Rattus norvegicus Pcbp2 – Poly(rC) binding protein 2 [Q6AYU2]

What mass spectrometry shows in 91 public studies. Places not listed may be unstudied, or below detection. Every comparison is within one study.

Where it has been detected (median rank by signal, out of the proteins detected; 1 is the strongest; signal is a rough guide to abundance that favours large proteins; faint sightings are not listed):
  INS-1E cells; rank 190 of 6300 (2 studies, 140 to 250)
  oligodendrocyte precursor cells; rank 140 of 3400 (1 study)
  cultured neuronal cells; rank 220 of 6300 (1 study)
  trigeminal ganglion; rank 190 of 4800 (1 study)
  testis; rank 190 of 4400 (2 studies, 160 to 210)
  cortical neurons; rank 170 of 3300 (2 studies, 100 to 240)
  INS-1 cells; rank 230 of 5000 (1 study)
  RCS cells; rank 210 of 3400 (1 study)
  ovary; rank 180 of 2400 (1 study)
  spinal dorsal horn; rank 160 of 1700 (1 study)
  medial prefrontal cortex; rank 270 of 4500 (1 study)
  PC12 cells; rank 280 of 3700 (2 studies, 190 to 370)
  heart primordium; rank 430 of 7200 (1 study)
  astrocytes; rank 250 of 2200 (2 studies, 180 to 330)
  medial amygdala; rank 380 of 4500 (1 study)
  NR8383 cells; rank 440 of 6000 (1 study)
  cerebral cortex; rank 360 of 3900 (1 study)
  cardiac fibroblasts; rank 330 of 2800 (1 study)
  submandibular gland; rank 440 of 4700 (1 study)
  primitive heart tube; rank 540 of 7100 (1 study)
  hippocampus; rank 450 of 4400 (9 studies, middle half 420 to 640)
  left atrium; rank 540 of 5600 (1 study)
  right atrium; rank 550 of 5700 (1 study)
  kidney; rank 580 of 6200 (4 studies, 440 to 1100)
  neocortex; rank 460 of 3300 (1 study)
  left ventricle; rank 590 of 5400 (1 study)
  atrial cardiomyocytes; rank 530 of 4400 (1 study)
  right ventricle; rank 600 of 5300 (1 study)
  nucleus accumbens; rank 640 of 5900 (2 studies, 470 to 810)
  cardiomyocytes; rank 530 of 4000 (3 studies, 360 to 1800)
  C6 cells; rank 240 of 770 (1 study)
  brain; rank 520 of 3300 (5 studies, 330 to 670)
  cerebellum molecular layer; rank 650 of 5100 (1 study)
  colon; rank 390 of 1800 (1 study)
  ependymal cells; rank 310 of 1100 (1 study)
  neurointermediate lobe of pituitary; rank 840 of 7400 (2 studies, 320 to 1400)
  bone marrow mesenchymal stromal cells; rank 850 of 7300 (1 study)
  cerebellar white matter; rank 710 of 4900 (1 study)
  heart left ventricle; rank 620 of 3300 (4 studies, 490 to 1300)
  glomerulus; rank 860 of 6200 (1 study)
  periodontal ligament; rank 280 of 600 (1 study)
  kidney tubules; rank 890 of 5900 (1 study)
  prostate; rank 730 of 3900 (1 study)
  R28 cells; rank 830 of 4200 (1 study)
  heart; rank 840 of 4200 (9 studies, middle half 660 to 970)
  skeletal muscle; rank 760 of 3400 (1 study)
  lung; rank 1100 of 7600 (2 studies, 420 to 1900)
  spinal cord; rank 1100 of 6700 (2 studies, 590 to 1600)
  bronchoalveolar lavage fluid; rank 450 of 1100 (1 study)
  liver; rank 900 of 3600 (8 studies, middle half 740 to 1400)
  cochlea; rank 680 of 2000 (1 study)
  cerebrospinal fluid; rank 480 of 990 (1 study)
  primary hepatocytes; rank 770 of 2200 (1 study)
  frontal cortex; rank 1400 of 5800 (2 studies, 1100 to 1800)
  blood; rank 770 of 1400 (1 study)
  visual cortex; rank 1000 of 1900 (1 study)
  cardiomyocyte-neuron co-culture; rank 1300 of 2500 (1 study)
  thymus; rank 2500 of 3800 (1 study)

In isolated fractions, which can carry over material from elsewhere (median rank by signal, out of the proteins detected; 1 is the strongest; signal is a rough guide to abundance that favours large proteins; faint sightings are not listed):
  INS-1E cells, cytoplasm; rank 130 of 6800 (1 study)
  INS-1E cells, nucleus; rank 220 of 9300 (1 study)
  INS-1E cells, membranes; rank 240 of 9300 (1 study)
  forebrain, nucleus; rank 160 of 850 (1 study)
  liver, microsomes; rank 650 of 5400 (1 study)
  L6 myoblasts, membranes; rank 770 of 6200 (1 study)
  brain, synaptic vesicles; rank 700 of 3200 (1 study)
  hippocampus, synaptosomes; rank 600 of 2100 (1 study)
  frontal cortex, synaptosomes; rank 1600 of 6700 (1 study)

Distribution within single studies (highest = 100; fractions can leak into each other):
  testis 100, lung 51, kidney 45, skeletal muscle 27
  testis 100, brain 65, kidney 41, liver 33
  fractions of INS-1E cells: cytoplasm 100, nucleus 84, whole 63, membranes 38

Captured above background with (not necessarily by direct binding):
  anti-AKAP2 immunoprecipitations from primary rat cardiac fibroblasts | AKAP2 immunoprecipitation vs control IgG | 2.5x (n=3)

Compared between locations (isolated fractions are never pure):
  Rattus norvegicus brain | synaptic vesicle fraction vs synaptosome fraction | 9.5x lower (n=3)
  Rattus norvegicus | brain vs liver | 1.8x higher (n=3)
  Rattus norvegicus INS-1E cells | membrane fraction vs total lysate | 1.8x lower (n=3)
  Rattus norvegicus | leg muscle vs kidney | 1.5x lower (n=4)
  Rattus norvegicus | testis vs kidney | 2.3x higher (n=4)
  Rattus norvegicus | testis vs liver | 2.7x higher (n=3)

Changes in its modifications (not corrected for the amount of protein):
  S189 phosphorylation (Q6AYU5): differentiated rat L6 myotubes | thapsigargin vs untreated | 1.7x lower (n=4)